== CTPsyn (CTP synthase) in Drosophila melanogaster ==

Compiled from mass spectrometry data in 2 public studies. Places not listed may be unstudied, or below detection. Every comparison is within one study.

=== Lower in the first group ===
indirect flight muscles of adult Drosophila melanogaster; salm knockdown vs wild type: 1.7x (n=2)

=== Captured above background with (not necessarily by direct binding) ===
NeutrAvidin pull-downs of biotinylated proteins from fat body of non-ablated Drosophila melanogaster larvae, sampled at the 0 h time point; cytosolic V5-TurboID vs lacZ without TurboID: quantified only in cytosolic V5-TurboID (n=3)

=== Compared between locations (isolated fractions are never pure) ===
Drosophila melanogaster; jump muscle vs flight muscle: 1.4x higher (n=2)